## Nrbp1 (Nuclear receptor-binding protein), Mus musculus [Q99J45]

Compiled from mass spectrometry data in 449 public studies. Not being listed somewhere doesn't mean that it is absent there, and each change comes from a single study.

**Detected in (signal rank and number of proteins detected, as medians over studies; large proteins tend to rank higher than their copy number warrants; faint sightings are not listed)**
• mini-oocytes  rank 1100 of 6000 (1 study)
• full-grown oocytes  rank 910 of 3800 (2 studies, 740 to 1100)
• spermatocytes  rank 1300 of 7000 (1 study)
• lung fibroblasts  rank 1400 of 7100 (1 study)
• pericytes  rank 1200 of 5000 (1 study)
• blood myeloid cells  rank 1400 of 6000 (1 study)
• embryo head  rank 1600 of 7400 (1 study)
• cultured microglia  rank 1500 of 7000 (1 study)
• spinal cord macrophages  rank 1700 of 8400 (1 study)
• lung adenocarcinoma cells  rank 1400 of 5500 (1 study)
• Hoxb8-derived neutrophils  rank 1200 of 3900 (1 study)
• nucleus pulposus  rank 1300 of 4300 (1 study)
• iKras PDAC cells  rank 1400 of 5100 (1 study)
• posterior presomitic mesoderm  rank 1800 of 7400 (1 study)
• blood progenitor cells  rank 1900 of 8300 (1 study)
• cortical neurons (Mus musculus with West Nile virus)  rank 1400 of 4800 (1 study)
• calvarial osteoblasts  rank 1500 of 4800 (1 study)
• Pfa1 cells  rank 1400 of 4100 (1 study)
• midbrain  rank 1500 of 5100 (1 study)
• peritoneal macrophages  rank 1800 of 6800 (1 study)
• spleen T cells  rank 1300 of 3300 (1 study)
• muscle stem cells  rank 1800 of 6900 (1 study)
• marginal zone B cells  rank 1500 of 4900 (1 study)
• splenic marginal zone B cells  rank 1600 of 4900 (1 study)
• podocytes  rank 1900 of 7400 (1 study)
• LM3 cells  rank 1700 of 5800 (1 study)
• AML cells  rank 1700 of 5600 (1 study)
• visceral adipose tissue  rank 1800 of 6300 (2 studies, 1700 to 1900)
• C2C12 myoblasts  rank 940 of 1700 (1 study)
• anterior presomitic mesoderm  rank 2000 of 7500 (1 study)
• oocytes  rank 1400 of 3600 (5 studies, 550 to 1500)
• monocytic MDSCs  rank 1000 of 1900 (1 study)
• B cells  rank 1900 of 6800 (2 studies, 1800 to 2000)
• Hoxb8 progenitor cells  rank 1600 of 4800 (1 study)
• reticulocytes  rank 1200 of 2700 (1 study)
• C2C12 cells  rank 2000 of 7200 (1 study)
• cardiac endothelial cells  rank 1100 of 2100 (1 study)
• liver endothelial cells  rank 1600 of 4100 (1 study)
• head  rank 1900 of 5800 (1 study)
• bEnd.3 cells  rank 1800 of 5300 (2 studies, 1500 to 2100)
• cortical cultures (Mus musculus with Human alphaherpesvirus 1)  rank 1600 of 4100 (1 study)
• lung neutrophils  rank 1600 of 4000 (2 studies, 1000 to 2100)
• embryonic fibroblasts  rank 1900 of 5900 (22 studies, middle half 1600 to 2400)
• lymph node fibroblastic reticular cells  rank 1300 of 2800 (1 study)
• fibroblasts  rank 2000 of 6400 (2 studies, 1700 to 2400)
• activated B cells  rank 2200 of 7800 (2 studies, 1500 to 3000)
• subcutaneous adipose tissue  rank 2000 of 6200 (2 studies, 1900 to 2100)
• natural killer cells  rank 1700 of 4600 (2 studies, 1600 to 1900)
• 2-cell embryo  rank 1200 of 2200 (1 study)
• embryonic cerebral cortex  rank 2000 of 6200 (2 studies, 910 to 3100)
• primary neurons  rank 2500 of 9200 (1 study)
• round spermatids  rank 2000 of 6100 (2 studies, 1800 to 2300)
• activated splenocytes  rank 1900 of 5000 (1 study)
• cortical cultures  rank 1700 of 4200 (1 study)
• spleen B cells  rank 2000 of 5900 (2 studies, 1600 to 2400)
• CLU177 cells  rank 1700 of 4100 (1 study)
• CD4+ T cells  rank 2300 of 7100 (7 studies, 1500 to 3400)
• thymus  rank 2400 of 7800 (3 studies, 1800 to 2600)
• somites  rank 2300 of 7500 (1 study)
• small cell lung cancer cells  rank 2100 of 5700 (1 study)
• soleus muscle  rank 1900 of 4800 (5 studies, 1600 to 2800)
• cortex  rank 2000 of 5400 (2 studies, 1600 to 2500)
• hepatoma cells  rank 2600 of 8600 (1 study)
• mast cells  rank 2300 of 6600 (1 study)
• cortical neurons  rank 2100 of 5800 (6 studies, 1800 to 3100)
• neural stem cells  rank 1800 of 4000 (3 studies, 1700 to 2500)
• MII oocytes  rank 2000 of 5200 (3 studies, 1300 to 3300)
• morula  rank 1600 of 3300 (3 studies, 890 to 2800)
• spermatogonia  rank 2200 of 5900 (2 studies, 1200 to 3200)
• bone marrow  rank 2500 of 7600 (2 studies, 2300 to 2700)
• oocytes and preimplantation embryos  rank 1500 of 2600 (1 study)
• fetal liver HSPCs  rank 1800 of 3800 (1 study)
• B16-F10 cells  rank 2500 of 7400 (1 study)
• Hoxb8-derived macrophages  rank 2100 of 5100 (2 studies)
• MutuDC cells  rank 2400 of 6400 (1 study)
• mIMCD-3 cells  rank 2100 of 5100 (2 studies, 1700 to 2600)
• tenocytes  rank 2400 of 6200 (1 study)
• hematopoietic progenitor cells  rank 2500 of 6600 (1 study)
• immortalized bone marrow-derived macrophages  rank 2200 of 5100 (3 studies, 1700 to 4100)
• skin fibroblasts  rank 2200 of 5400 (1 study)
• cardiac outflow tract  rank 2400 of 6200 (1 study)
• naive CD4+ T cells  rank 1900 of 3800 (1 study)
• IMG microglial cells  rank 2700 of 7700 (2 studies, 2600 to 2800)
• lens  rank 1700 of 3100 (2 studies)
• bone marrow-derived macrophages  rank 2400 of 6200 (7 studies, 1800 to 3800)
• ventral tegmental area  rank 1800 of 3200 (1 study)
• pancreatic epithelial cells  rank 2300 of 5400 (1 study)
• gastrocnemius muscle  rank 2000 of 4300 (2 studies, 1600 to 2400)
• primary myoblasts  rank 2200 of 5000 (2 studies, 1600 to 2800)
• γδT17 cells  rank 2400 of 6100 (1 study)
• bone marrow neutrophils  rank 2000 of 4000 (3 studies, 1500 to 2400)
• neocortex  rank 2200 of 5100 (1 study)
• rectus femoris muscle  rank 1600 of 2700 (1 study)
• forearm bone  rank 2500 of 6400 (1 study)
• alveolar macrophages  rank 2000 of 4000 (1 study)
• peritoneal mast cells  rank 2200 of 4700 (1 study)
• retinal progenitor cells  rank 2200 of 4700 (1 study)
• NIH-3T3 cells  rank 2200 of 4900 (5 studies, 1800 to 2900)
• 8-cell embryo  rank 2000 of 3900 (2 studies, 1200 to 2700)
• skeletal muscle  rank 2400 of 5600 (4 studies, 1900 to 3900)
• GT1-7 cells  rank 2000 of 3700 (1 study)
• quadriceps muscle  rank 2200 of 4700 (2 studies, 2100 to 2300)
• MPC3 cells  rank 1600 of 2500 (1 study)
• right atrium  rank 2400 of 5500 (2 studies, 2300 to 2500)
• 1-cell embryo  rank 1600 of 2500 (1 study)
• microglia  rank 2500 of 6000 (9 studies, middle half 2100 to 3200)
• Th17 cells  rank 1800 of 3100 (1 study)
• T cells  rank 2700 of 6800 (2 studies, 2600 to 2700)
• bone marrow monocytes  rank 2100 of 4100 (1 study)
• splenic red pulp macrophages  rank 2600 of 6400 (1 study)
• hippocampal neurons  rank 2800 of 7300 (2 studies, 2700 to 2900)
• late 2-cell embryo  rank 2400 of 5200 (2 studies, 1800 to 3000)
• neural progenitor cells  rank 2300 of 4600 (2 studies, 1100 to 3400)
• spinal cord neural stem cells  rank 2400 of 5400 (1 study)
• cytotoxic T cells  rank 2700 of 6600 (5 studies, 1600 to 2900)
• lens fiber cells  rank 1600 of 2300 (1 study)
• spleen  rank 2900 of 7500 (9 studies, middle half 2400 to 3500)
• spinal cord  rank 2500 of 5300 (2 studies, 2000 to 3000)
• pancreatic cancer cells  rank 2900 of 7100 (1 study)
• mammary tumor cells  rank 1800 of 2700 (1 study)
• neuroblastoma tumor  rank 3100 of 8200 (2 studies, 3000 to 3200)
• heart left ventricle  rank 2500 of 5100 (1 study)
• striatum  rank 2600 of 5700 (7 studies, 1800 to 4500)
• bone marrow pro/pre-B cells  rank 2200 of 4200 (1 study)
• 4-cell embryo  rank 2100 of 3600 (2 studies, 1300 to 2800)
• testis  rank 2600 of 5500 (8 studies, middle half 1900 to 2800)
• CD8+ T cells  rank 2900 of 6800 (10 studies, middle half 2300 to 3300)
• cortico-hippocampal neurons  rank 2200 of 3800 (1 study)
• preosteoclasts  rank 2600 of 5600 (1 study)
• left atrium  rank 2600 of 5300 (2 studies, 2400 to 2700)
• muscle  rank 2100 of 3500 (1 study)
• retina  rank 2600 of 5400 (6 studies, 2200 to 3600)
• lineage-negative bone marrow cells  rank 2200 of 4000 (1 study)
• Pfa1 embryonic fibroblasts  rank 1900 of 2800 (1 study)
• KPK cells  rank 2200 of 3700 (1 study)
• kidney medullary cells  rank 2300 of 4200 (1 study)
• late 1-cell embryo  rank 2600 of 5200 (2 studies, 1900 to 3300)
• hippocampal CA pyramidal cell layer  rank 2200 of 3800 (1 study)
• femur  rank 2900 of 6200 (1 study)
• hippocampus  rank 2600 of 5100 (24 studies, middle half 2200 to 3200)
• ML-1 cells  rank 3000 of 7000 (1 study)
• activated CD4+ T cells  rank 2500 of 4600 (2 studies, 2300 to 2600)
• prefrontal cortex  rank 2900 of 6200 (3 studies, 2700 to 3400)
• glomerulus  rank 2600 of 5100 (2 studies, 2500 to 2700)
• nucleus accumbens  rank 2700 of 5400 (1 study)
• immortalized macrophages  rank 2600 of 4900 (1 study)
• C2C12 myotubes  rank 2700 of 5400 (2 studies, 1800 to 3600)
• neural retina  rank 2900 of 6200 (2 studies, 2600 to 3200)
• brainstem  rank 2600 of 5000 (2 studies, 2300 to 2900)
• diaphragm  rank 2900 of 6100 (1 study)
• pelvis  rank 2900 of 6100 (1 study)
• forebrain  rank 3200 of 7600 (1 study)
• cerebral cortex  rank 3000 of 6300 (11 studies, middle half 2800 to 3700)
• Th2 cells  rank 3200 of 7200 (2 studies, 3100 to 3200)
• bone marrow-derived dendritic cells  rank 2100 of 3200 (1 study)
• granulosa cells  rank 2100 of 3200 (1 study)
• epididymal white adipose tissue  rank 2800 of 5500 (4 studies, 2500 to 3500)
• spinal cord stem cell cultures  rank 2700 of 4900 (1 study)
• kidney  rank 3100 of 6700 (10 studies, middle half 2800 to 4700)
• NCU10K cells  rank 2300 of 3600 (1 study)
• T-cell blasts  rank 2500 of 4100 (1 study)
• Ba/F3 cells  rank 2800 of 5300 (2 studies, 2400 to 3200)
• brain  rank 2900 of 5800 (29 studies, middle half 2300 to 3500)
• cerebellum  rank 3100 of 6300 (6 studies, 1900 to 4500)
• thalamus  rank 3600 of 8800 (1 study)
• right ventricle  rank 2700 of 4900 (2 studies, 2700 to 2800)
• heart  rank 2600 of 4500 (11 studies, middle half 2200 to 3700)
• inhibitory forebrain neurons  rank 2400 of 3800 (1 study)
• forepaw  rank 2300 of 3500 (1 study)
• peritoneal exudate cells  rank 2700 of 4700 (1 study)
• naive CD8+ T cells  rank 2700 of 4700 (2 studies, 2700 to 2800)
• macrophages  rank 2900 of 5500 (2 studies, 2600 to 3300)
• leukemia stem cells  rank 3100 of 6100 (2 studies, 2300 to 3900)
• ovary  rank 3300 of 6900 (2 studies, 3200 to 3400)
• dorsal root ganglion  rank 3600 of 7900 (3 studies, 2800 to 4000)
• embryo  rank 3000 of 5700 (1 study)
• liver sinusoidal endothelial cells  rank 3200 of 6500 (1 study)
• dentate gyrus granule cell layer  rank 2500 of 3700 (1 study)
• MEF cells  rank 2900 of 5100 (1 study)
• Hepa 1-6 cells  rank 3200 of 6100 (2 studies, 2800 to 3600)
• calvaria  rank 2800 of 4600 (1 study)
• BV-2 cells  rank 3200 of 6100 (4 studies, 1500 to 4100)
• AML12 cells  rank 3100 of 5600 (2 studies, 2200 to 4000)
• corpus callosum  rank 3000 of 5100 (2 studies, 2800 to 3100)
• pancreatic cancer organoids  rank 3000 of 5100 (1 study)
• embryonic stem cells  rank 3000 of 5300 (18 studies, middle half 2600 to 3300)
• subcutaneous white adipose tissue  rank 3300 of 6100 (3 studies, 3300 to 4000)
• brain endothelial cells  rank 3300 of 6400 (2 studies, 3200 to 3500)
• sciatic nerve  rank 3400 of 6700 (4 studies, 1900 to 3800)
• gastruloids  rank 3000 of 5000 (1 study)
• preCFU-E bone marrow progenitors  rank 2800 of 4400 (1 study)
• RAW264.7 cells  rank 3000 of 4900 (1 study)
• left ventricle  rank 3000 of 4900 (3 studies, 2600 to 3000)
• lung  rank 3400 of 6500 (12 studies, middle half 3000 to 4200)
• dentate gyrus  rank 3000 of 4700 (1 study)
• brown adipose tissue  rank 3500 of 6600 (2 studies, 3400 to 3600)
• pancreatic islets  rank 4000 of 8400 (3 studies, 3300 to 4100)
• thoracic aorta  rank 3900 of 7900 (1 study)
• forebrain excitatory neurons  rank 3000 of 4700 (1 study)
• blastocyst  rank 3100 of 5100 (2 studies, 2200 to 4100)
• CGR8 cells  rank 3400 of 6000 (1 study)
• kidney glomerulus  rank 4200 of 8800 (1 study)
• cecum  rank 2900 of 4200 (1 study)
• cancer-associated fibroblasts  rank 3400 of 5500 (1 study)
• colon  rank 4000 of 7500 (5 studies, 2000 to 5100)
• paw skin  rank 3800 of 6900 (2 studies, 3700 to 4000)
• B16 cells  rank 3400 of 5600 (1 study)
• gonadal white adipocytes  rank 4100 of 7600 (1 study)
• glomeruli  rank 4700 of 9700 (1 study)
• Neuro-2a cells  rank 4000 of 7200 (2 studies, 3700 to 4400)
• liver  rank 4100 of 7300 (16 studies, middle half 3700 to 4500)
• NSC-34 cells  rank 3800 of 6300 (1 study)
• cortical astrocytes  rank 3900 of 6500 (1 study)
• hypothalamus  rank 3900 of 6300 (5 studies, 1900 to 4900)
• proximal colon  rank 3900 of 5900 (1 study)
• gonadal adipose tissue  rank 4000 of 6400 (1 study)
• large intestine  rank 4300 of 7300 (1 study)
• lymph node T cells  rank 4200 of 7000 (1 study)
• pluripotent stem cells  rank 4200 of 7000 (1 study)
• MIN6 cells  rank 4700 of 8300 (1 study)
• colon epithelial cells  rank 4300 of 6800 (3 studies, 1500 to 4700)
• pancreas  rank 4500 of 7400 (2 studies, 4400 to 4600)
• distal colon  rank 4100 of 6000 (1 study)
• intestine  rank 4600 of 7600 (3 studies, 1700 to 5100)
• MH22a cells  rank 4300 of 6300 (1 study)
• ileum  rank 4200 of 6100 (1 study)
• E0771 cells  rank 4200 of 6000 (1 study)
• adipose tissue  rank 4400 of 6500 (1 study)
• N9 microglia  rank 4400 of 6300 (1 study)
• small intestine  rank 4700 of 6900 (1 study)
• intestinal epithelial cells  rank 4900 of 7300 (1 study)
• stomach  rank 5100 of 7700 (3 studies, 4300 to 5200)

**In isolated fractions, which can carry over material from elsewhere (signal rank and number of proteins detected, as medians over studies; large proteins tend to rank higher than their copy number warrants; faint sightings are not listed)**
• small intestinal epithelial cells, cytosol  rank 1000 of 4900 (1 study)
• bone marrow, cytoplasm  rank 1400 of 7300 (1 study)
• mesothelial cells, cytosol  rank 1200 of 4200 (1 study)
• C2C12 cells, cytoplasm  rank 1600 of 6900 (1 study)
• hippocampus, cytosol  rank 1900 of 7800 (1 study)
• cerebral cortex, cytosol  rank 2100 of 8200 (1 study)

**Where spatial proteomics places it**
• cytosol  E14TG2a cells

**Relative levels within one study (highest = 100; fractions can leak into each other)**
• right atrium 100, left atrium 93, right ventricle 55, left ventricle 42
• cultured microglia 100, BV-2 cells 41, microglia 23
• bone marrow 100, spleen 93, brain 87, subcutaneous white adipose tissue 46, down to liver 30
• fractions of neural stem cells: cytosol 100, whole 64, nucleus 17
• fractions of 4T1 cells: large extracellular vesicles 100, small extracellular vesicles 90, 2800 g pellet 61, blebbisomes 40, down to motile vesicles 8

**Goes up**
• 48 h vs 0 h [mouse embryonic stem cell-derived gastruloids]: 1.6-fold (n=3)
• 72 h vs 0 h [mouse embryonic stem cell-derived gastruloids]: 1.5-fold (n=3)
• 96 h vs 0 h [mouse embryonic stem cell-derived gastruloids]: 1.8-fold (n=3)
• 120 h vs 0 h [mouse embryonic stem cell-derived gastruloids]: 1.9-fold (n=3)
• day 4 neutrophils vs day 0 progenitors, control cells [neutrophils differentiated from mouse Hoxb8 cells for 4 days vs mouse Hoxb8 cell-derived progenitors, before differentiation]: 1.8-fold (n=3)
• Foxn1 overexpression vs GFP control, both in normoxia [cultured mouse keratinocytes co-cultured with dermal fibroblasts]: 1.7-fold
• SEKI melanoma xenograft cachexia vs tumour-free controls, females [liver of BALB/c nude mice]: 1.3-fold (n=2)
• advanced NASH (fibrotic) vs normal [liver of mice]: 1.8-fold (n=8)
• hepatocyte-specific Atg7 knockout vs control [cytoplasmic fraction of livers from 3-month-old C57BL/6 mice]: 2.4-fold
• monocytic MDSC vs TAM [purified monocytic myeloid-derived suppressor cells differentiated ex vivo from bone marrow of C57BL/6 mice vs ex vivo differentiated bone marrow-derived myeloid cells of C57BL/6 mice cultured in B16F0-MCSF conditioned medium]: 2.9-fold (n=3)
• postnatal day 5 vs day 2 [oocytes isolated from mouse ovaries]: 1.5-fold (n=6)
• beta-cell Vps41 knockout vs floxed control [pancreatic islets of female mice]: 1.6-fold (n=3)

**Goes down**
• anti-CD40 + IL-4 (40 h) vs naive [B cells purified from lymph nodes of adult C57BL/6 mice]: 1.9-fold (n=3)
• anti-IgM (40 h) vs naive [B cells purified from lymph nodes of adult C57BL/6 mice]: 1.6-fold (n=3)
• anti-IgM + anti-CD40 (40 h) vs naive [B cells purified from lymph nodes of adult C57BL/6 mice]: 2-fold (n=3)
• anti-IgM + anti-CD40 + IL-4 (40 h) vs naive [B cells purified from lymph nodes of adult C57BL/6 mice]: 2-fold (n=3)
• anti-IgM + IL-4 (40 h) vs naive [B cells purified from lymph nodes of adult C57BL/6 mice]: 2-fold (n=3)
• blastocyst vs full-grown oocyte [blastocysts from C57BL/6J female x PWK/PhJ male mice, cultured in vitro from 8-cell embryos vs full-grown oocytes of C57BL/6J female mice]: 3.3-fold (n=2)
• Compound 27 Elovl1 inhibitor (7 days) vs vehicle [membrane fraction of bone marrow cells from INR leukemic mice co-cultured with bone marrow endothelial cells]: 1.7-fold (n=3)
• 4 weeks vs 1 week of age [brain of C57BL/6J mice]: 1.5-fold (n=9)
• Zbed6 knockout vs wild type [C2C12 mouse myoblast cells]: 1.5-fold
• wild-type C. rodentium-attached cells (6 dpi) vs uninfected [EpCAM+ colonic epithelial cells sorted from distal colon of C57BL/6 mice]: 1.6-fold (n=3)
• CRM12 C. rodentium-attached cells (6 dpi) vs uninfected [EpCAM+ colonic epithelial cells sorted from distal colon of C57BL/6 mice]: 1.7-fold (n=3)
• CHIR99021 only (PD0325901 withdrawn) for 3 days vs 2iL [mouse E14Tg2a embryonic stem cells]: 1.7-fold (n=3)
• heterozygous Chchd10 mutant knock-in vs wild type [heart tissue of mice]: 1.4-fold (n=4)
• LPS (24 h) vs untreated, in MARCKS knockout cells [immortalized mouse macrophages with CRISPR MARCKS knockout]: 2.1-fold (n=3)
• 4 weeks vs 1 week of age [kidney of C57BL/6J mice]: 2-fold (n=10)
• 4 weeks vs 1 week of age [liver of C57BL/6J mice]: 1.7-fold (n=10)
• Ndufs4 knockout vs non-targeting control [allograft tumors of mouse melanoma cells grown in C57BL/6 mice]: 1.4-fold (n=4)
• 4F mini-oocytes (day 21) vs in vivo fully grown oocytes [oocyte-like cells (mini-oocytes) induced in culture from mouse embryonic stem cells vs fully grown oocytes collected from ovaries of mice]: 1.6-fold (n=3)
• 8F mini-oocytes (day 21) vs in vivo fully grown oocytes [oocyte-like cells (mini-oocytes) induced in culture from mouse embryonic stem cells vs fully grown oocytes collected from ovaries of mice]: 2.1-fold (n=3)
• E15.5 vs E14 [neocortex lysate of CD-1 mice]: 1.6-fold (n=3)
• smooth muscle-specific LRP1 knockout vs wild type [superior mesenteric artery of 14-week-old mice]: quantified only in wild type (n=4)
• NHWD870 (4 mg/kg, 3 weeks) vs untreated [testis of six-week-old male C57 mice]: 1.3-fold (n=3)

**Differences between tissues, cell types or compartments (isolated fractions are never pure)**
• MoVes vs small EVs [extracellular vesicles from mouse 4T1 breast cancer cells]: 9.4-fold lower (n=3)
• MoVes vs large EVs [extracellular vesicles from mouse 4T1 breast cancer cells]: 13-fold lower (n=3)
• isolated brain endothelial cells vs full brain tissue [Mus musculus]: 1.9-fold lower (n=4)
• left atrium vs left ventricle [heart tissue of mice]: 2.1-fold higher (n=3)
• nucleus vs whole cell input [mouse neural stem cells]: 3.7-fold lower (n=4)
• nucleus vs cytosol [mouse neural stem cells]: 5.6-fold lower (n=4)
• right atrium vs right ventricle [heart tissue of mice]: 1.8-fold higher (n=3)

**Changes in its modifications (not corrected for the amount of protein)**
• S11 phosphorylation (Q99J45): HBSS starvation (1 h) vs fed DMEM, in ULK1-re-expressing cells [ULK1/ULK2 double knockout mouse embryonic fibroblasts]: 2.2-fold higher (n=5)
• S14 phosphorylation (Q99J45): JAK2 V617F vs wild-type JAK2, both untreated [mouse Ba/F3 pro-B cells expressing JAK2]: quantified only in WT untreated (n=4)
• S2 phosphorylation (Q99J45): antimycin A vs untreated, both insulin-stimulated [mouse 3T3-L1 adipocytes differentiated in culture]: 1.8-fold lower (n=4)
• S422 phosphorylation (Q99J45): p38a deletion (4-hydroxytamoxifen) vs ethanol vehicle [mouse mammary tumour cells with a conditional p38a (Mapk14) allele, SILAC-labelled cultures, phosphopeptide-enriched]: 2.7-fold higher (n=7)
• T232 phosphorylation (Q99J45): 4OHT induction of cRAF-ErT2 (2 h) vs non-induced, both with DMSO [Erk1-knockout, Erk2-null mouse embryonic stem cells expressing analogue-sensitive Erk2 Q103A and inducible cRAF-ErT2]: 2.1-fold lower (n=3)
• T232 phosphorylation (Q99J45): 1-NM-PP1 vs DMSO pretreatment, both with 4OHT induction [Erk1-knockout, Erk2-null mouse embryonic stem cells expressing analogue-sensitive Erk2 Q103A and inducible cRAF-ErT2]: 1.5-fold higher (n=3)
• T232 phosphorylation (Q99J45): Fgfr2 lacking exon 18 overexpression vs GFP [mouse NMuMG mammary epithelial cells stably expressing the indicated construct]: 2.6-fold higher (n=4)
• T232 phosphorylation (Q99J45): Fgfr2 lacking exon 18 vs full-length Fgfr2 [mouse NMuMG mammary epithelial cells stably expressing the indicated construct]: 1.7-fold higher (n=4)
• T421 phosphorylation (Q99J45): p38a deletion (4-hydroxytamoxifen) vs ethanol vehicle [mouse mammary tumour cells with a conditional p38a (Mapk14) allele, SILAC-labelled cultures, phosphopeptide-enriched]: 2.6-fold higher (n=7)
• T431 phosphorylation (Q99J45): 30 min of epiblast-like cell induction vs untreated [mouse embryonic stem cells (E14TG2a) differentiated towards epiblast-like cells]: 2.3-fold higher (n=4)
• T431 phosphorylation (Q99J45): 1 h of epiblast-like cell induction vs untreated [mouse embryonic stem cells (E14TG2a) differentiated towards epiblast-like cells]: 2.7-fold higher (n=4)
• T431 phosphorylation (Q99J45): 32 °C vs 37 °C, both in 350 mOsm/l medium [quiescent primary lung fibroblasts from mice, grown to confluence in culture]: 1.7-fold higher (n=2)